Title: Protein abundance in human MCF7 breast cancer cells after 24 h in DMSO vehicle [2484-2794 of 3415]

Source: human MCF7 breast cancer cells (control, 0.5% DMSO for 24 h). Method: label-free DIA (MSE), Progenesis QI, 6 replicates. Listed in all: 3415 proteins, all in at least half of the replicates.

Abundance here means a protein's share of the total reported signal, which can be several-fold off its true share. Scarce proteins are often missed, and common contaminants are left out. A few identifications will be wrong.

symbol	protein	amount (ppm)
FASTKD2	FAST kinase domain-containing protein 2, mitochondrial	23
RABL6	Rab-like protein 6	23
FLOT1	Flotillin-1	23
TUBAL3	Tubulin alpha chain-like 3	23
EML5	Echinoderm microtubule-associated protein-like 5	23
RRM1	Ribonucleoside-diphosphate reductase large subunit	23
TSHZ2	Teashirt homolog 2	23
NRG1	Pro-neuregulin-1_ membrane-bound isoform	23
VRK1	Serine/threonine-protein kinase VRK1	23
LSM7	U6 snRNA-associated Sm-like protein LSm7	23
ST3GAL3	CMP-N-acetylneuraminate-beta-1_4-galactoside alpha-2_3-sialyltransferase	23
VPS53	Vacuolar protein sorting-associated protein 53 homolog	23
SRSF9	Serine/arginine-rich splicing factor 9	23
PTPRS	Receptor-type tyrosine-protein phosphatase S	23
TBC1D31	TBC1 domain family member 31	23
MED12	Mediator of RNA polymerase II transcription subunit 12	23
KAZN	Kazrin	23
ATP6V0A4	V-type proton ATPase 116 kDa subunit a 4	23
NPTN	Neuroplastin	23
FNIP2	Folliculin-interacting protein 2	23
FBXO38	F-box only protein 38	23
TOPAZ1	Protein TOPAZ1	23
WWC2	Protein WWC2	23
PLEKHG4B	Pleckstrin homology domain-containing family G member 4B	23
CDK17	Cyclin-dependent kinase 17	22
ATP6V1H	V-type proton ATPase subunit H	22
IKZF3	Zinc finger protein Aiolos	22
NEIL3	Endonuclease 8-like 3	22
PRKG2	cGMP-dependent protein kinase 2	22
DNAJC2	DnaJ homolog subfamily C member 2	22
EHBP1L1	EH domain-binding protein 1-like protein 1	22
FABP5	Fatty acid-binding protein 5	22
MAEA	E3 ubiquitin-protein transferase MAEA	22
DENND5A	DENN domain-containing protein 5A	22
UBR3	E3 ubiquitin-protein ligase UBR3	22
TSPOAP1	Peripheral-type benzodiazepine receptor-associated protein 1	22
HUWE1	E3 ubiquitin-protein ligase HUWE1	22
NAV1	Neuron navigator 1	22
SPTBN4	Spectrin beta chain	22
ACSL1	Long-chain-fatty-acid--CoA ligase 1	22
CEMIP2	Cell surface hyaluronidase CEMIP2	22
ABCA10	ATP-binding cassette sub-family A member 10	22
ATRX	Transcriptional regulator ATRX	22
ERGIC1	Endoplasmic reticulum-Golgi intermediate compartment protein 1	22
CCDC51	Mitochondrial potassium channel	22
ARHGEF18	Rho guanine nucleotide exchange factor 18	22
TNNC2	Troponin C, skeletal muscle	22
NASP	Nuclear autoantigenic sperm protein	22
AHCYL1	S-adenosylhomocysteine hydrolase-like protein 1	22
ARHGEF4	Rho guanine nucleotide exchange factor 4	22
PYM1	Partner of Y14 and mago	22
NINL	Ninein-like protein	21
CRMP1	Dihydropyrimidinase-related protein 1	21
NTMT1	N-terminal Xaa-Pro-Lys N-methyltransferase 1	21
NUDT22	Uridine diphosphate glucose pyrophosphatase NUDT22	21
NBAS	Neuroblastoma-amplified sequence	21
CCAR1	Cell division cycle and apoptosis regulator protein 1	21
PGAM4	Probable phosphoglycerate mutase 4	21
RAP1B/RAP1BL	Ras-related protein Rap-1b	21
PGAM5	Serine/threonine-protein phosphatase PGAM5, mitochondrial	21
RTN4	Reticulon-4	21
ERVK-21/ERVK-8/ERVK-10	Endogenous retrovirus group K member 21 Gag polyprotein	21
ARFGEF1	Brefeldin A-inhibited guanine nucleotide-exchange protein 1	21
RBM25	RNA-binding protein 25	21
OBSL1	Obscurin-like protein 1	21
PTPRK	Receptor-type tyrosine-protein phosphatase kappa	21
MAP4K4	Mitogen-activated protein kinase kinase kinase kinase 4	21
PSD3	PH and SEC7 domain-containing protein 3	21
ZNF681	Zinc finger protein 681	21
S100A6	Protein S100-A6	21
MAOA	Amine oxidase [flavin-containing] A	21
CYP4Z2P/CYP4Z1	Putative inactive cytochrome P450 family member 4Z2	21
GLT8D1	Glycosyltransferase 8 domain-containing protein 1	21
UBE2O	(E3-independent) E2 ubiquitin-conjugating enzyme	21
PLOD3	Multifunctional procollagen lysine hydroxylase and glycosyltransferase LH3	21
ROBO1	Roundabout homolog 1	21
SAP18	Histone deacetylase complex subunit SAP18	21
OSBP2	Oxysterol-binding protein 2	21
NSA2	Ribosome biogenesis protein NSA2 homolog	21
SLC27A2	Long-chain fatty acid transport protein 2	21
PPP1R12A	Protein phosphatase 1 regulatory subunit 12A	21
EBNA1BP2	Probable rRNA-processing protein EBP2	21
TTLL12	Tubulin--tyrosine ligase-like protein 12	21
FAM117B	Protein FAM117B	21
ATG16L1	Autophagy-related protein 16-1	21
CDK1	Cyclin-dependent kinase 1	21
PLXNC1	Plexin-C1	21
BRD4	Bromodomain-containing protein 4	21
MED24	Mediator of RNA polymerase II transcription subunit 24	21
PLEKHG1	Pleckstrin homology domain-containing family G member 1	21
KIF13A	Kinesin-like protein KIF13A	21
UROD	Uroporphyrinogen decarboxylase	21
RTKN2	Rhotekin-2	20
PRORP	Mitochondrial ribonuclease P catalytic subunit	20
BUB1B-PAK6	BUB1B-PAK6 readthrough	20
TBL1Y	F-box-like/WD repeat-containing protein TBL1Y	20
AFG2B	ATPase family gene 2 protein homolog B	20
MYO1F	Unconventional myosin-If	20
NAE1	NEDD8-activating enzyme E1 regulatory subunit	20
CSPP1	Centrosome and spindle pole-associated protein 1	20
EIF4E1B	Eukaryotic translation initiation factor 4E type 1B	20
RNF123	E3 ubiquitin-protein ligase RNF123	20
TBL2	Transducin beta-like protein 2	20
DICER1	Endoribonuclease Dicer	20
KPNA5	Importin subunit alpha-6	20
DNMBP	Dynamin-binding protein	20
ATP1A4	Sodium/potassium-transporting ATPase subunit alpha-4	20
AOC1	Diamine oxidase [copper-containing]	20
STK36	Serine/threonine-protein kinase 36	20
TJP2	Tight junction protein 2	20
ARHGEF17	Rho guanine nucleotide exchange factor 17	20
EIF4A2	Eukaryotic initiation factor 4A-II	20
LCK	Tyrosine-protein kinase Lck	20
MTREX	Exosome RNA helicase MTR4	20
NAA10	N-alpha-acetyltransferase 10	20
BDH1	D-beta-hydroxybutyrate dehydrogenase, mitochondrial	20
UBOX5	RING finger protein 37	20
NELFE	Negative elongation factor E	20
ATP9B	Probable phospholipid-transporting ATPase IIB	20
PTCD3	Small ribosomal subunit protein mS39	20
OAT	Ornithine aminotransferase, mitochondrial	20
AMDHD1	Probable imidazolonepropionase	20
PLXNA3	Plexin-A3	20
ZNF611	Zinc finger protein 611	20
BICD1	Protein bicaudal D homolog 1	20
STIM2	Stromal interaction molecule 2	20
ITIH5	Inter-alpha-trypsin inhibitor heavy chain H5	20
ADAMTS16	A disintegrin and metalloproteinase with thrombospondin motifs 16	20
CPNE1	Copine-1	20
C2CD3	C2 domain-containing protein 3	20
ASL	Argininosuccinate lyase	20
CTIF	CBP80/20-dependent translation initiation factor	19
LNPEP	Leucyl-cystinyl aminopeptidase	19
CMAS	N-acylneuraminate cytidylyltransferase	19
XPO7	Exportin-7	19
APOBR	Apolipoprotein B receptor	19
BEST3	Bestrophin-3	19
PELP1	Proline-, glutamic acid- and leucine-rich protein 1	19
RALGAPA1	Ral GTPase-activating protein subunit alpha-1	19
FILIP1L	Filamin A-interacting protein 1-like	19
CROCCP3	Putative ciliary rootlet coiled-coil protein-like 2 protein	19
EXOSC10	Exosome complex component 10	19
BMP3	Bone morphogenetic protein 3	19
USO1	General vesicular transport factor p115	19
OTUD4	OTU domain-containing protein 4	19
LONRF2	LON peptidase N-terminal domain and RING finger protein 2	19
PPP2R3C	Serine/threonine-protein phosphatase 2A regulatory subunit B'' subunit gamma	19
CCDC186	Coiled-coil domain-containing protein 186	19
USP36	Ubiquitin carboxyl-terminal hydrolase 36	19
PLCD3	1-phosphatidylinositol 4,5-bisphosphate phosphodiesterase delta-3	19
SSH3	Protein phosphatase Slingshot homolog 3	19
TECPR1	Tectonin beta-propeller repeat-containing protein 1	19
WDFY2	WD repeat and FYVE domain-containing protein 2	19
SHOX2/SHOX	Short stature homeobox protein 2	19
PMF1	Polyamine-modulated factor 1	19
TMEM131	Transmembrane protein 131	19
LACTB	Serine beta-lactamase-like protein LACTB, mitochondrial	19
ARHGAP20	Rho GTPase-activating protein 20	19
CLIP1	CAP-Gly domain-containing linker protein 1	19
KAT14	Cysteine-rich protein 2-binding protein	19
UNC13B	Protein unc-13 homolog B	19
UBR2	E3 ubiquitin-protein ligase UBR2	19
STAG1	Cohesin subunit SA-1	19
OXR1	Oxidation resistance protein 1	19
BEND5	BEN domain-containing protein 5	19
ARMH3	Armadillo-like helical domain-containing protein 3	19
LRRC3B	Leucine-rich repeat-containing protein 3B	19
PABPC1L	Polyadenylate-binding protein 1-like	19
NXPE3	NXPE family member 3	19
PACS1	Phosphofurin acidic cluster sorting protein 1	19
RUFY1	RUN and FYVE domain-containing protein 1	19
ALK	ALK tyrosine kinase receptor	19
CARMIL1	F-actin-uncapping protein LRRC16A	19
KIF20A	Kinesin-like protein KIF20A	19
ZNHIT2	Zinc finger HIT domain-containing protein 2	19
COL5A1	Collagen alpha-1(V) chain	19
LGALS3	Galectin-3	19
COPS3	COP9 signalosome complex subunit 3	19
CORO7	Coronin-7	19
MFN1	Mitofusin-1	19
FER1L5	Fer-1-like protein 5	18
VPS35L	VPS35 endosomal protein-sorting factor-like	18
ATP10D	Phospholipid-transporting ATPase VD	18
IGSF22	Immunoglobulin superfamily member 22	18
SLC16A3	Monocarboxylate transporter 4	18
WDR82	WD repeat-containing protein 82	18
ASMT	Acetylserotonin O-methyltransferase	18
RAB4A	Ras-related protein Rab-4A	18
GALNT3	Polypeptide N-acetylgalactosaminyltransferase 3	18
GRAMD2B	GRAM domain-containing protein 2B	18
MRPS34	Small ribosomal subunit protein mS34	18
CCDC178	Coiled-coil domain-containing protein 178	18
SAMD4B	Protein Smaug homolog 2	18
PLCG1	1-phosphatidylinositol 4,5-bisphosphate phosphodiesterase gamma-1	18
RANBP3	Ran-binding protein 3	18
DNAI7	Dynein axonemal intermediate chain 7	18
BPNT2	Golgi-resident adenosine 3',5'-bisphosphate 3'-phosphatase	18
KDM4B	Lysine-specific demethylase 4B	18
NLRX1	NLR family member X1	18
TRANK1	TPR and ankyrin repeat-containing protein 1	18
PTK2B	Protein-tyrosine kinase 2-beta	18
EMC8	ER membrane protein complex subunit 8	18
NDUFB9	NADH dehydrogenase [ubiquinone] 1 beta subcomplex subunit 9	18
DHX38	Pre-mRNA-splicing factor ATP-dependent RNA helicase PRP16	18
ZSCAN12	Zinc finger and SCAN domain-containing protein 12	18
KALRN	HCG2022551_ isoform CRA_j	18
COPS8	COP9 signalosome complex subunit 8	18
ITGA6	Integrin alpha-6	18
VPS37A	Vacuolar protein sorting-associated protein 37A	18
ERC1	ELKS/Rab6-interacting/CAST family member 1	18
PI4K2A	Phosphatidylinositol 4-kinase type 2-alpha	18
CRYBG2	Beta/gamma crystallin domain-containing protein 2	18
ATL2	Atlastin-2	18
ANK3	Ankyrin-3	18
IP6K2	Inositol hexakisphosphate kinase 2	18
SMPD4	Sphingomyelin phosphodiesterase 4	18
LSG1	Large subunit GTPase 1 homolog	18
SAMD9L	Sterile alpha motif domain-containing protein 9-like	18
ROBO2	Roundabout homolog 2	18
DENND1B	DENN domain-containing protein 1B	18
WWP2	NEDD4-like E3 ubiquitin-protein ligase WWP2	17
ZNF347	Zinc finger protein 347	17
HSDL1	Inactive hydroxysteroid dehydrogenase-like protein 1	17
CAPN8	Calpain-8	17
EPN2	Epsin-2	17
RPS6KB1	Ribosomal protein S6 kinase beta-1	17
ABCD3	ATP-binding cassette sub-family D member 3	17
MYH16	Putative uncharacterized protein MYH16	17
TPX2	Targeting protein for Xklp2	17
RANBP6	Ran-binding protein 6	17
MLH3	DNA mismatch repair protein Mlh3	17
TSC2	Tuberin	17
TTK	Dual specificity protein kinase TTK	17
SMC6	Structural maintenance of chromosomes protein 6	17
TSNAXIP1	Translin-associated factor X-interacting protein 1	17
TTLL13	Tubulin polyglutamylase TTLL13	17
DOCK2	Dedicator of cytokinesis protein 2	17
CACNA1G	Voltage-dependent T-type calcium channel subunit alpha-1G	17
PRKACA	cAMP-dependent protein kinase catalytic subunit alpha	17
CACNA1H	Voltage-dependent T-type calcium channel subunit alpha-1H	17
STOX2	Storkhead-box protein 2	17
HMGCS1	Hydroxymethylglutaryl-CoA synthase, cytoplasmic	17
PPP1R12B	Protein phosphatase 1 regulatory subunit 12B	17
SSH2	Protein phosphatase Slingshot homolog 2	17
CHPF2	Chondroitin sulfate glucuronyltransferase	17
IDH3B	Isocitrate dehydrogenase [NAD] subunit beta, mitochondrial	17
SPEF2	Sperm flagellar protein 2	17
ZNF135	Zinc finger protein 135	17
DOCK11	Dedicator of cytokinesis protein 11	17
STOML3	Stomatin-like protein 3	17
FARP2	FERM, ARHGEF and pleckstrin domain-containing protein 2	17
TNXB	Tenascin-X	17
NLRP2	NACHT, LRR and PYD domains-containing protein 2	17
PLXNB2	Plexin-B2	17
ALAD	Delta-aminolevulinic acid dehydratase	17
EML1	Echinoderm microtubule-associated protein-like 1	17
DAGLB	Diacylglycerol lipase-beta	17
WDR75	WD repeat-containing protein 75	17
ZSWIM3	Zinc finger SWIM domain-containing protein 3	17
SLC33A1	Acetyl-coenzyme A transporter 1	17
TMEM94	Transmembrane protein 94	16
VCAM1	Vascular cell adhesion protein 1	16
RPL35A	Large ribosomal subunit protein eL33	16
REV3L	DNA-directed DNA polymerase	16
VPS13D	Vacuolar protein sorting-associated protein 13D	16
STARD13	StAR-related lipid transfer protein 13	16
RNF31	E3 ubiquitin-protein ligase RNF31	16
BAZ2A	Bromodomain adjacent to zinc finger domain protein 2A	16
TUBB6	Tubulin beta-6 chain	16
ALDH1B1	Aldehyde dehydrogenase X, mitochondrial	16
RIMS1	Regulating synaptic membrane exocytosis protein 1	16
KLC2	Kinesin light chain 2	16
TP53	Cellular tumor antigen p53	16
ZNFX1	NFX1-type zinc finger-containing protein 1	16
MIA3	Transport and Golgi organization protein 1 homolog	16
BZW2	eIF5-mimic protein 1	16
SEPTIN8	Septin-8	16
IRF2BP2	Interferon regulatory factor 2-binding protein 2	16
SERPINB1	Leukocyte elastase inhibitor	16
ATPAF2	ATP synthase mitochondrial F1 complex assembly factor 2	16
ZC3H7B	Zinc finger CCCH domain-containing protein 7B	16
MYO15A	Unconventional myosin-XV	16
PRPS2	Ribose-phosphate pyrophosphokinase 2	16
TOGARAM2	TOG array regulator of axonemal microtubules protein 2	16
IREB2	Iron-responsive element-binding protein 2	16
PES1	Pescadillo homolog	16
OXCT1	Succinyl-CoA:3-ketoacid coenzyme A transferase 1, mitochondrial	16
A2ML1	Alpha-2-macroglobulin-like protein 1	16
BOP1	Ribosome biogenesis protein BOP1	16
CELF1	CUGBP Elav-like family member 1	16
NSMF	NMDA receptor synaptonuclear signaling and neuronal migration factor	16
FHDC1	FH2 domain-containing protein 1	16
FAM3C	Protein FAM3C	16
SCN3A	Sodium channel protein type 3 subunit alpha	16
BMPER	BMP-binding endothelial regulator protein	16
TXNDC2	Thioredoxin domain-containing protein 2	16
DRAP1	Dr1-associated corepressor	15
FER1L6	Fer-1-like protein 6	15
TRIP13	Pachytene checkpoint protein 2 homolog	15
RALGAPA2	Ral GTPase-activating protein subunit alpha-2	15
HECTD4	Probable E3 ubiquitin-protein ligase HECTD4	15
EIF2B3	Translation initiation factor eIF2B subunit gamma	15
VGF	Neurosecretory protein VGF	15
ITGA3	Integrin alpha-3	15
TNKS1BP1	182 kDa tankyrase-1-binding protein	15
COG2	Conserved oligomeric Golgi complex subunit 2	15
PPP6R2	Serine/threonine-protein phosphatase 6 regulatory subunit 2	15
KDM6A	Lysine-specific demethylase 6A	15
PPP4R2	Serine/threonine-protein phosphatase 4 regulatory subunit 2	15
ARHGAP17	Rho GTPase-activating protein 17	15
C9J718	Krev interaction trapped protein 1	15